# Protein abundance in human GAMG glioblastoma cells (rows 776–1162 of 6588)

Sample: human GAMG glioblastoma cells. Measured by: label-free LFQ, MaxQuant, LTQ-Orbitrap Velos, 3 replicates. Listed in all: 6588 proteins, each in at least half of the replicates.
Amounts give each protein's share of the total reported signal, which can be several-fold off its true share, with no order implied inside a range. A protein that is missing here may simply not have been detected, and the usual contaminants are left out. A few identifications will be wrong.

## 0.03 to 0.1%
Band 4.1-like protein 2 (EPB41L2)
Lysosomal acid glucosylceramidase (GBA1)
Myosin-14 (MYH14)
Nucleobindin-1 (NUCB1)
Putative uncharacterized protein RPS27 (RP11-422P24.3-002)
Large ribosomal subunit protein eL38 (RPL38)
Small ribosomal subunit protein eS10 (RPS10/RPS10P5)

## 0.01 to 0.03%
ABCC1
ABCF1
ABHD12
ACAD9
ACADSB
ACADVL
ACOT7
ACOX1
ACSL1
ADAR
ADK
ADSS2
AGK
AGL
AHCYL1
AIMP1
AK4
AKAP12
ANP32A
ANXA7
AP1M1
AP2A1
AP2M1
API5
APOBEC3C
ARF4
ARL6IP5
ARL8A
ARPC4
ASAH1
ASCC3
ASMTL
ATP1B1
ATP5F1C
ATP6V0A1
ATP6V0D1
ATP6V1B2
ATP6V1C1
ATP6V1E1
BAG3
BAIAP2
BCAT2
BID
BLMH
BZW1
CAP2
CAPG
CAPZA2
CARM1
CAV2
CD2AP
CD81
CDC5L
CHORDC1
CLINT1
CNOT1
CNP
COLGALT1
COMMD9
COPE
COPS4
COX4I1
CPNE1
CPNE3
CRTAP
CS
CSNK2A2
CTNNB1
CTNND1
CTPS1
CUL2
CUTA
CYC1
DAD1
DBN1
DCTN2
DDX19A
DDX23
DECR1
DHRS7
DHX29
DNAJA1
DNAJC13
DNAJC3
DNAJC7
DNM2
DNPEP
DOCK10
DOCK7
DPP3
DST
DYNC1I2
DYNC1LI1
EBNA1BP2
ECE1
ECI2
EDIL3
EIF1AY
EIF2A
EIF2S2
EIF2S3/EIF2S3B
EIF3H
EIF4G2
EIF5B
ELAVL1
ELOC
EMC1
ERBIN
ESYT2
ETFA
EXOC4
EXOC7
FARSA
FDPS
FHL2
FKBP9
FUBP1
G3BP2
GALNT7
GBE1
GEMIN5
GLO1
GNA11
GNG12
GNPDA1
GNS
GOLGA4
GRB2
GSPT1
GSTM1
GTPBP4
HARS2
HEATR1
HEXB
HIBADH
HM13
HNRNPAB
HP1BP3
HPCAL1/HPCA
HSPE1
IDE
ILK
IPO9
ISG15
KARS1
KLC1
KPNA1
KRT18
LACTB
LAMP1
LPP
LYPLA1
MAGOH
MAP2K2
MAPK1
MAT2A
MCM3
MCM7
ME1
MEMO1
MGST1
MOGS
MRE11
MRPL12
MRPL13
MSH2
MTDH
MTPN
MTREX
MVD
MYBBP1A
MYDGF
MYG1
MYO1B
MYO1E
NACA
NAE1
NAXE
NCBP1
NCKAP1
NDUFA10
NDUFA5
NDUFA8
NDUFA9
NDUFS1
NDUFS2
NDUFS3
NDUFS8
NIPSNAP1
NIPSNAP3A
NLN
NNT
NOMO2
NPC2
NPLOC4
NPTN
NRBP1
NT5C2
NUCB2
NUMA1
NUP188
NUP85
NUP93
NUP98
OSBP
OSTF1
P3H1
P4HA1
PAK2
PALM2AKAP2
PAPSS1
PARP4
PBDC1
PC
PDHB
PDS5B
PFAS
PFDN5
PFKL
PGRMC2
PHPT1
PICALM
PIN4
PLGRKT
PLOD1
PLRG1
PLXNB2
PML
PMPCA
PMPCB
POFUT1
PON2
POP1
PPIE
PPM1G
PPP2R2A
PPP6R3
PRDX3
PRKAA1
PRKACA
PRPF4
PRPF6
PRRC1
PSAT1
PSIP1
PSMA3
PSMB3
PSMB4
PSMB8
PSMD14
PSMD5
PSMG1
PTK7
PTPN1
RAB11B/RAB11A
RAB2A
RAB31
RAB32
RAB6A
RAC1
RALY
RBBP4
RBM14
RBM39
RCC1
RER1
RHOC
RNPEP
RO60
RPA1
RPA3
RPL18
RPL18A
RPL22
RPL23
RPL24
RPL26
RPL31
RPL8
RPS15A
RPS16
RPS19
RPS20
RPS24
RPS26/RPS26P11
RPS28
RRAS2
RSL1D1
RTCA
S100A11
S100A13
SACM1L
SAMD9
SART3
SBDS
SCD
SDCBP
SDF4
SEC22B
SEC23A
SEC23IP
SEC63
SEL1L
SF3B3
SFXN1
SH3BGRL3
SH3GLB2
SKIC3
SLC25A1
SLC2A1
SMARCC1
SMARCC2
SMC4
SNRPB
SNRPD2
SNX5
SNX6
SNX9
SPARC
SPCS2
SQSTM1
SRM
SRP9
SRRT
STAG2
STAU1
STT3B
STXBP1
SWAP70
SYNPO
TARDBP
TBC1D15
TBCB
TCERG1
TECR
THBS1
THOC2
THY1
TIMM44
TIMM50
TNPO3
TNS3
TOMM40
TOMM70
TOP1
TOP2B
TPM3
TPP1
TPT1
TRAP1
TRIP10
TRIP6
TSG101
TSN
TUBA1C
TUBA4A
TUBGCP2
TXLNA
UAP1L1
UBA6
UBAP2L
UBE2O
UBE3C
UBQLN1
UBTF
UFL1
UGDH
UMPS
UPF1
USO1
USP24
UTP20
VDAC3
VPS26A
VPS29
WARS1
WDR12
XPNPEP1
XPO5
ZYX